Proteome of human HEK293T cells expressing transfected TMPRSS2 [1-338 of 8454]

TMPRSS2 is a cell-surface serine protease that cleaves and primes the SARS-CoV-2 spike protein during virus entry. The study reports an opposite effect in virus-producing cells. There, TMPRSS2 protease activity activates ERK and disrupts the trans-Golgi, which reduces the incorporation of envelope glycoproteins into SARS-CoV-2 and HIV-1 virions and lowers their infectivity. Here, HEK293T cells were transfected with either wild-type TMPRSS2 or the S441A mutant, which lacks the catalytic serine and so has no protease activity. Whole-cell lysates were analysed, and both conditions are pooled in this view.

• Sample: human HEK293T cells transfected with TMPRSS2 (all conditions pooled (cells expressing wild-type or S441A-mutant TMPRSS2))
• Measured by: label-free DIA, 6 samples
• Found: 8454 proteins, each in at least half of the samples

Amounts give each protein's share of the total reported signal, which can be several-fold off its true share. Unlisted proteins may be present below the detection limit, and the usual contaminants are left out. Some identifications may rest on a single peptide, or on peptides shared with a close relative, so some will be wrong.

Rank,Gene,Description,Amount (%)
1,H4C1,Histone H4,2
2,H1-4,Histone H1.4,1.6
3,HNRNPA2B1,Heterogeneous nuclear ribonucleoproteins A2/B1,1.5
4,MIF,Macrophage migration inhibitory factor,1.4
5,GAPDH,Glyceraldehyde-3-phosphate dehydrogenase,1.1
6,TUBA1C,Tubulin alpha-1C chain,0.97
7,HSP90AB1,Heat shock protein HSP 90-beta,0.75
8,HNRNPA1,Heterogeneous nuclear ribonucleoprotein A1,0.74
9,HNRNPK,Heterogeneous nuclear ribonucleoprotein K,0.73
10,YWHAE,14-3-3 protein epsilon,0.69
11,RPS7,Small ribosomal subunit protein eS7,0.56
12,ENO1,Alpha-enolase,0.55
13,RPS6,Small ribosomal subunit protein eS6,0.5
14,PPIA,Peptidyl-prolyl cis-trans isomerase A,0.42
15,MDH2,"Malate dehydrogenase, mitochondrial",0.39
16,HNRNPD,Heterogeneous nuclear ribonucleoprotein D0,0.36
17,CFL1,Cofilin-1,0.35
18,HSPA1L,Heat shock 70 kDa protein 1-like,0.34
19,YWHAZ,14-3-3 protein zeta/delta,0.33
20,TUBB4A,Tubulin beta-4A chain,0.33
21,VIM,Vimentin,0.33
22,HSPA1A/HSPA1B,Heat shock 70 kDa protein 1A,0.33
23,HSP90AA1,Heat shock protein HSP 90-alpha,0.33
24,TUBB2B,Tubulin beta-2B chain,0.32
25,PKM,Pyruvate kinase PKM,0.31
26,HSPA8,Heat shock cognate 71 kDa protein,0.3
27,PRDX3,"Thioredoxin-dependent peroxide reductase, mitochondrial",0.3
28,RPLP2,Large ribosomal subunit protein P2,0.3
29,RPS12,Small ribosomal subunit protein eS12,0.3
30,RPS4X,"Small ribosomal subunit protein eS4, X isoform",0.3
31,PARP1,Poly [ADP-ribose] polymerase 1,0.28
32,CKB,Creatine kinase B-type,0.28
33,HNRNPU,Heterogeneous nuclear ribonucleoprotein U,0.27
34,MDH1,"Malate dehydrogenase, cytoplasmic",0.27
35,PTBP1,Polypyrimidine tract-binding protein 1,0.26
36,ATP5F1A,"ATP synthase F(1) complex subunit alpha, mitochondrial",0.25
37,ATP5F1B,"ATP synthase F(1) complex subunit beta, mitochondrial",0.25
38,PHGDH,D-3-phosphoglycerate dehydrogenase,0.25
39,SLC25A5,ADP/ATP translocase 2,0.25
40,HSPA5,Endoplasmic reticulum chaperone BiP,0.25
41,PCBP2,Poly(rC)-binding protein 2,0.25
42,RAN,GTP-binding nuclear protein Ran,0.24
43,PRDX6,Peroxiredoxin-6,0.24
44,HNRNPC,Heterogeneous nuclear ribonucleoproteins C1/C2,0.24
45,RPS25,Small ribosomal subunit protein eS25,0.24
46,HSPD1,"60 kDa heat shock protein, mitochondrial",0.24
47,TPI1,Triosephosphate isomerase,0.24
48,RPL14,Large ribosomal subunit protein eL14,0.24
49,XRCC6,X-ray repair cross-complementing protein 6,0.24
50,HNRNPM,Heterogeneous nuclear ribonucleoprotein M,0.23
51,RPL4,Large ribosomal subunit protein uL4,0.23
52,EEF1G,Elongation factor 1-gamma,0.23
53,H2AZ1/H2AZ2,Histone H2A.Z,0.22
54,RPS14,Small ribosomal subunit protein uS11,0.22
55,RPSA,Small ribosomal subunit protein uS2,0.22
56,RPL29,Large ribosomal subunit protein eL29,0.22
57,TUBB,Tubulin beta chain,0.21
58,DDX39B,Spliceosome RNA helicase DDX39B,0.21
59,ARF5,ADP-ribosylation factor 5,0.21
60,DDX17,Probable ATP-dependent RNA helicase DDX17,0.21
61,YARS1,"Tyrosine--tRNA ligase, cytoplasmic",0.21
62,RPL18,Large ribosomal subunit protein eL18,0.21
63,ST13,Hsc70-interacting protein,0.2
64,HSPA9,"Stress-70 protein, mitochondrial",0.2
65,RPS8,Small ribosomal subunit protein eS8,0.2
66,ALDOA,Fructose-bisphosphate aldolase A,0.19
67,RPLP0,Large ribosomal subunit protein uL10,0.19
68,DDT,D-dopachrome decarboxylase,0.19
69,CCT3,T-complex protein 1 subunit gamma,0.18
70,ILF3,Interleukin enhancer-binding factor 3,0.18
71,SRSF1,Serine/arginine-rich splicing factor 1,0.18
72,LDHA,L-lactate dehydrogenase A chain,0.18
73,CANX,Calnexin,0.18
74,MAT2A,S-adenosylmethionine synthase isoform type-2,0.18
75,RPS28,Small ribosomal subunit protein eS28,0.17
76,RPL26,Large ribosomal subunit protein uL24,0.17
77,VCP,Transitional endoplasmic reticulum ATPase,0.17
78,ACTB/ACTG1,"Actin, cytoplasmic 1",0.17
79,ANXA5,Annexin A5,0.17
80,PFN1,Profilin-1,0.17
81,DHX9,ATP-dependent RNA helicase A,0.16
82,NME1,Nucleoside diphosphate kinase A,0.16
83,GLO1,Lactoylglutathione lyase,0.16
84,CALM1/CALM2/CALM3,Calmodulin-1,0.16
85,PRDX1,Peroxiredoxin-1,0.16
86,CCT2,T-complex protein 1 subunit beta,0.16
87,PCBP1,Poly(rC)-binding protein 1,0.16
88,HPRT1,Hypoxanthine-guanine phosphoribosyltransferase,0.16
89,TUBA4A,Tubulin alpha-4A chain,0.15
90,XRCC5,X-ray repair cross-complementing protein 5,0.15
91,STIP1,Stress-induced-phosphoprotein 1,0.15
92,IGF2BP1,Insulin-like growth factor 2 mRNA-binding protein 1,0.15
93,RPS27A,Ubiquitin-ribosomal protein eS31 fusion protein,0.15
94,PTGES3,Prostaglandin E synthase 3,0.15
95,CALR,Calreticulin,0.15
96,HNRNPA3,Heterogeneous nuclear ribonucleoprotein A3,0.15
97,KHSRP,Far upstream element-binding protein 2,0.15
98,RPL13A,Large ribosomal subunit protein uL13,0.15
99,EIF4A1,Eukaryotic initiation factor 4A-I,0.15
100,EEF2,Elongation factor 2,0.14
101,CCT4,T-complex protein 1 subunit delta,0.14
102,FUS,RNA-binding protein FUS,0.14
103,SLC25A3,Solute carrier family 25 member 3,0.14
104,PSAT1,Phosphoserine aminotransferase,0.14
105,TMPO,"Lamina-associated polypeptide 2, isoform alpha",0.14
106,RPL6,Large ribosomal subunit protein eL6,0.14
107,RPL38,Large ribosomal subunit protein eL38,0.14
108,SHMT2,"Serine hydroxymethyltransferase, mitochondrial",0.14
109,NAP1L1,Nucleosome assembly protein 1-like 1,0.14
110,RACK1,Small ribosomal subunit protein RACK1,0.14
111,GSTP1,Glutathione S-transferase P,0.14
112,PHB1,Prohibitin 1,0.14
113,CCT6A,T-complex protein 1 subunit zeta,0.14
114,PCNA,Proliferating cell nuclear antigen,0.14
115,APRT,Adenine phosphoribosyltransferase,0.13
116,RPL23,Large ribosomal subunit protein uL14,0.13
117,PDIA3,Protein disulfide-isomerase A3,0.13
118,H1-10,Histone H1.10,0.13
119,RHOA,Transforming protein RhoA,0.13
120,CCT7,T-complex protein 1 subunit eta,0.13
121,CAND1,Cullin-associated NEDD8-dissociated protein 1,0.13
122,HMGB1,High mobility group protein B1,0.13
123,TALDO1,Transaldolase,0.13
124,PAICS,Bifunctional phosphoribosylaminoimidazole carboxylase/phosphoribosylaminoimidazole succinocarboxamide synthetase,0.13
125,SAR1A,Small COPII coat GTPase SAR1A,0.13
126,RPS13,Small ribosomal subunit protein uS15,0.13
127,NANS,N-acetylneuraminate-9-phosphate synthase,0.13
128,DDX3X,ATP-dependent RNA helicase DDX3X,0.13
129,PLS3,Plastin-3,0.12
130,CAP1,Adenylyl cyclase-associated protein 1,0.12
131,RPS3,Small ribosomal subunit protein uS3,0.12
132,SUMO3/SUMO2/SUMO4,Small ubiquitin-related modifier 3,0.12
133,RPL35,Large ribosomal subunit protein uL29,0.12
134,GNAI2,Guanine nucleotide-binding protein G(i) subunit alpha-2,0.12
135,YWHAB,14-3-3 protein beta/alpha,0.12
136,PGK1,Phosphoglycerate kinase 1,0.12
137,LRPPRC,"Leucine-rich PPR motif-containing protein, mitochondrial",0.12
138,IPO4,Importin-4,0.12
139,RPS2,Small ribosomal subunit protein uS5,0.12
140,RDX,Radixin,0.12
141,FUBP1,Far upstream element-binding protein 1,0.12
142,RPL9,Large ribosomal subunit protein uL6,0.12
143,YWHAQ,14-3-3 protein theta,0.12
144,ILF2,Interleukin enhancer-binding factor 2,0.11
145,EIF5A,Eukaryotic translation initiation factor 5A-1,0.11
146,RPL10A,Large ribosomal subunit protein uL1,0.11
147,SF3B3,Splicing factor 3B subunit 3,0.11
148,PRKDC,DNA-dependent protein kinase catalytic subunit,0.11
149,HNRNPDL,Heterogeneous nuclear ribonucleoprotein D-like,0.11
150,SSB,Lupus La protein,0.11
151,RPL7A,Large ribosomal subunit protein eL8,0.11
152,NCL,Nucleolin,0.11
153,PDHA1,"Pyruvate dehydrogenase E1 component subunit alpha, somatic form, mitochondrial",0.11
154,HSP90AB4P,Putative heat shock protein HSP 90-beta 4,0.11
155,SNRPGP15/SNRPG,Putative small nuclear ribonucleoprotein G-like protein 15,0.11
156,HSD17B10,3-hydroxyacyl-CoA dehydrogenase type-2,0.11
157,MACROH2A1,Core histone macro-H2A.1,0.11
158,RPA1,Replication protein A 70 kDa DNA-binding subunit,0.11
159,FLNA,Filamin-A,0.11
160,GMPPA,Mannose-1-phosphate guanylyltransferase regulatory subunit alpha,0.11
161,SYNCRIP,Heterogeneous nuclear ribonucleoprotein Q,0.11
162,TUBB4B,Tubulin beta-4B chain,0.11
163,CALU,Calumenin,0.11
164,ACLY,ATP-citrate synthase,0.11
165,AGK,"Acylglycerol kinase, mitochondrial",0.1
166,IARS1,"Isoleucine--tRNA ligase, cytoplasmic",0.1
167,RPL30,Large ribosomal subunit protein eL30,0.1
168,ACOT7,Cytosolic acyl coenzyme A thioester hydrolase,0.1
169,RUVBL1,RuvB-like 1,0.099
170,EIF4H,Eukaryotic translation initiation factor 4H,0.099
171,FKBP1A,Peptidyl-prolyl cis-trans isomerase FKBP1A,0.099
172,CS,"Citrate synthase, mitochondrial",0.098
173,EEF1A2,Elongation factor 1-alpha 2,0.097
174,RUVBL2,RuvB-like 2,0.097
175,RAB1B,Ras-related protein Rab-1B,0.096
176,ACTN4,Alpha-actinin-4,0.095
177,PYCR2,Pyrroline-5-carboxylate reductase 2,0.095
178,VTA1,Vacuolar protein sorting-associated protein VTA1 homolog,0.094
179,PSMA5,Proteasome subunit alpha type-5,0.093
180,BANF1,Barrier-to-autointegration factor,0.092
181,ACADM,"Medium-chain specific acyl-CoA dehydrogenase, mitochondrial",0.091
182,HNRNPR,Heterogeneous nuclear ribonucleoprotein R,0.091
183,TRIM28,Transcription intermediary factor 1-beta,0.091
184,MCM5,DNA replication licensing factor MCM5,0.09
185,DEK,Protein DEK,0.09
186,NACA,"Nascent polypeptide-associated complex subunit alpha, muscle-specific form",0.09
187,NME2P1/NME2,Putative nucleoside diphosphate kinase,0.09
188,RPS15A,Small ribosomal subunit protein uS8,0.088
189,APEX1,DNA repair nuclease/redox regulator APEX1,0.088
190,AHCY,Adenosylhomocysteinase,0.088
191,STMN1,Stathmin,0.088
192,EEF1D,Elongation factor 1-delta,0.088
193,PDIA4,Protein disulfide-isomerase A4,0.088
194,LDHB,L-lactate dehydrogenase B chain,0.087
195,AIFM1,"Apoptosis-inducing factor 1, mitochondrial",0.087
196,RAB7A,Ras-related protein Rab-7a,0.087
197,PPP1CA,Serine/threonine-protein phosphatase PP1-alpha catalytic subunit,0.087
198,ARF1,ADP-ribosylation factor 1,0.086
199,UBA1,Ubiquitin-like modifier-activating enzyme 1,0.085
200,TAGLN2,Transgelin-2,0.085
201,RBMX,"RNA-binding motif protein, X chromosome",0.085
202,HSPA4,Heat shock 70 kDa protein 4,0.085
203,SRM,Spermidine synthase,0.084
204,P4HB,Protein disulfide-isomerase,0.084
205,KPNB1,Importin subunit beta-1,0.084
206,SDHA,"Succinate dehydrogenase [ubiquinone] flavoprotein subunit, mitochondrial",0.083
207,RBBP7,Histone-binding protein RBBP7,0.083
208,GANAB,Neutral alpha-glucosidase AB,0.083
209,PRMT1,Protein arginine N-methyltransferase 1,0.082
210,RPL15,Large ribosomal subunit protein eL15,0.082
211,ATP5PO,"ATP synthase peripheral stalk subunit OSCP, mitochondrial",0.081
212,MAP4,Microtubule-associated protein 4,0.081
213,MYBBP1A,Myb-binding protein 1A,0.081
214,TCP1,T-complex protein 1 subunit alpha,0.081
215,LMNB1,Lamin-B1,0.081
216,TUFM,"Elongation factor Tu, mitochondrial",0.08
217,SRSF9,Serine/arginine-rich splicing factor 9,0.08
218,HSPE1,"10 kDa heat shock protein, mitochondrial",0.079
219,CYCS,Cytochrome c,0.079
220,NDUFV2,"NADH dehydrogenase [ubiquinone] flavoprotein 2, mitochondrial",0.079
221,GDI1,Rab GDP dissociation inhibitor alpha,0.079
222,LSM3,U6 snRNA-associated Sm-like protein LSm3,0.078
223,SRSF3,Serine/arginine-rich splicing factor 3,0.078
224,RPS15,Small ribosomal subunit protein uS19,0.077
225,PSMA2,Proteasome subunit alpha type-2,0.077
226,HMGB2,High mobility group protein B2,0.077
227,RPS24,Small ribosomal subunit protein eS24,0.076
228,PPP2R1A,Serine/threonine-protein phosphatase 2A 65 kDa regulatory subunit A alpha isoform,0.076
229,TXN,Thioredoxin,0.076
230,PDIA6,Protein disulfide-isomerase A6,0.076
231,KHDRBS1,"KH domain-containing, RNA-binding, signal transduction-associated protein 1",0.075
232,XPO1,Exportin-1,0.075
233,ELAVL1,ELAV-like protein 1,0.075
234,EFTUD2,116 kDa U5 small nuclear ribonucleoprotein component,0.075
235,COX5B,"Cytochrome c oxidase subunit 5B, mitochondrial",0.075
236,WDR77,Methylosome protein WDR77,0.075
237,RPL23A,Large ribosomal subunit protein uL23,0.075
238,HNRNPH1,Heterogeneous nuclear ribonucleoprotein H,0.075
239,MATR3,Matrin-3,0.074
240,TIMM8A,Mitochondrial import inner membrane translocase subunit Tim8 A,0.074
241,TOMM22,Mitochondrial import receptor subunit TOM22 homolog,0.074
242,PYGL,"Glycogen phosphorylase, liver form",0.073
243,CRKL,Crk-like protein,0.073
244,PRPS1,Ribose-phosphate pyrophosphokinase 1,0.073
245,RPL24,Large ribosomal subunit protein eL24,0.073
246,AARS1,"Alanine--tRNA ligase, cytoplasmic",0.072
247,CTPS1,CTP synthase 1,0.072
248,CCT5,T-complex protein 1 subunit epsilon,0.072
249,RPL27A,Large ribosomal subunit protein uL15,0.071
250,PA2G4,Proliferation-associated protein 2G4,0.071
251,EWSR1,RNA-binding protein EWS,0.071
252,LRRC47,Leucine-rich repeat-containing protein 47,0.07
253,PABPN1,Polyadenylate-binding protein 2,0.07
254,OLA1,Obg-like ATPase 1,0.069
255,PRKCSH,Glucosidase 2 subunit beta,0.069
256,GLRX3,Glutaredoxin-3,0.069
257,FDPS,Farnesyl pyrophosphate synthase,0.069
258,DYNC1H1,Cytoplasmic dynein 1 heavy chain 1,0.068
259,NDUFA5,NADH dehydrogenase [ubiquinone] 1 alpha subcomplex subunit 5,0.068
260,SNRPD2,Small nuclear ribonucleoprotein Sm D2,0.068
261,PCMT1,Protein-L-isoaspartate(D-aspartate) O-methyltransferase,0.068
262,IPO5,Importin-5,0.068
263,CLIC1,Chloride intracellular channel protein 1,0.067
264,EEF1B2,Elongation factor 1-beta,0.067
265,ALDH1B1,"Aldehyde dehydrogenase X, mitochondrial",0.067
266,FKBP4,Peptidyl-prolyl cis-trans isomerase FKBP4,0.067
267,PGAM1,Phosphoglycerate mutase 1,0.067
268,SLC25A6,ADP/ATP translocase 3,0.066
269,AK2,"Adenylate kinase 2, mitochondrial",0.066
270,RPS16,Small ribosomal subunit protein uS9,0.066
271,CACYBP,Calcyclin-binding protein,0.066
272,UBE2M,NEDD8-conjugating enzyme Ubc12,0.066
273,ACAT1,"Acetyl-CoA acetyltransferase, mitochondrial",0.066
274,ARHGDIA,Rho GDP-dissociation inhibitor 1,0.066
275,CFL2,Cofilin-2,0.065
276,CTTN,Src substrate cortactin,0.065
277,MTHFD2,"Bifunctional methylenetetrahydrofolate dehydrogenase/cyclohydrolase, mitochondrial",0.065
278,HADHA,"Trifunctional enzyme subunit alpha, mitochondrial",0.065
279,PGD,"6-phosphogluconate dehydrogenase, decarboxylating",0.065
280,CDC42,Cell division control protein 42 homolog,0.065
281,CBR1,Carbonyl reductase [NADPH] 1,0.064
282,ATP1A1,Sodium/potassium-transporting ATPase subunit alpha-1,0.064
283,PDCD6IP,Programmed cell death 6-interacting protein,0.063
284,PSMA1,Proteasome subunit alpha type-1,0.063
285,SRRM2,Serine/arginine repetitive matrix protein 2,0.063
286,TOP1,DNA topoisomerase 1,0.062
287,TARDBP,TAR DNA-binding protein 43,0.062
288,HSP90B1,Endoplasmin,0.062
289,TOP2A,DNA topoisomerase 2-alpha,0.062
290,PHB2,Prohibitin-2,0.061
291,GDI2,Rab GDP dissociation inhibitor beta,0.061
292,DDX1,ATP-dependent RNA helicase DDX1,0.061
293,TOP2B,DNA topoisomerase 2-beta,0.06
294,DENR,Density-regulated protein,0.06
295,PRPF19,Pre-mRNA-processing factor 19,0.06
296,MTHFD1,"C-1-tetrahydrofolate synthase, cytoplasmic",0.06
297,PPIB,Peptidyl-prolyl cis-trans isomerase B,0.06
298,RPS18,Small ribosomal subunit protein uS13,0.06
299,TKT,Transketolase,0.059
300,CKAP5,Cytoskeleton-associated protein 5,0.059
301,RPS9,Small ribosomal subunit protein uS4,0.059
302,DARS2,"Aspartate--tRNA ligase, mitochondrial",0.059
303,C1QBP,"Complement component 1 Q subcomponent-binding protein, mitochondrial",0.058
304,SFXN1,Sideroflexin-1,0.058
305,PSMD11,26S proteasome non-ATPase regulatory subunit 11,0.058
306,DDX21,Nucleolar RNA helicase 2,0.058
307,TCOF1,Treacle protein,0.058
308,HTRA2,"Serine protease HTRA2, mitochondrial",0.058
309,RCC2,Protein RCC2,0.058
310,GSTO1,Glutathione S-transferase omega-1,0.057
311,ECI1,"Enoyl-CoA delta isomerase 1, mitochondrial",0.057
312,DUT,"Deoxyuridine 5'-triphosphate nucleotidohydrolase, mitochondrial",0.057
313,PSMC5,26S proteasome regulatory subunit 8,0.057
314,RAB33B,Ras-related protein Rab-33B,0.057
315,MCM3,DNA replication licensing factor MCM3,0.056
316,SRSF7,Serine/arginine-rich splicing factor 7,0.056
317,CA2,Carbonic anhydrase 2,0.055
318,SAFB,Scaffold attachment factor B1,0.055
319,MGST3,"Glutathione S-transferase 3, mitochondrial",0.055
320,DDX5,Probable ATP-dependent RNA helicase DDX5,0.055
321,NPEPPS,Puromycin-sensitive aminopeptidase,0.055
322,TNPO1,Transportin-1,0.055
323,EIF3H,Eukaryotic translation initiation factor 3 subunit H,0.055
324,RPL32,Large ribosomal subunit protein eL32,0.054
325,RPL5,Large ribosomal subunit protein uL18,0.054
326,RANBP3,Ran-binding protein 3,0.054
327,MARCKSL1,MARCKS-related protein,0.054
328,RPS20,Small ribosomal subunit protein uS10,0.054
329,SSRP1,FACT complex subunit SSRP1,0.054
330,LONP1,"Lon protease homolog, mitochondrial",0.054
331,PSMB2,Proteasome subunit beta type-2,0.054
332,GMPS,GMP synthase [glutamine-hydrolyzing],0.054
333,ABCF1,ATP-binding cassette sub-family F member 1,0.053
334,RNPEP,Aminopeptidase B,0.053
335,CCT8,T-complex protein 1 subunit theta,0.053
336,HNRNPL,Heterogeneous nuclear ribonucleoprotein L,0.053
337,ATIC,Bifunctional purine biosynthesis protein ATIC,0.053
338,EIF3F,Eukaryotic translation initiation factor 3 subunit F,0.053

The most abundant proteins are those expected of a fast-growing cultured cell line: histones, hnRNP RNA-binding proteins, glycolytic enzymes such as GAPDH, ENO1 and PKM, tubulins, HSP90 and HSP70 chaperones, and ribosomal proteins. The high rank of creatine kinase B fits the neuronal-like character often noted in HEK293 cells. HSPA1L shares many peptides with HSPA1A/HSPA1B, so its separate quantity may be less certain.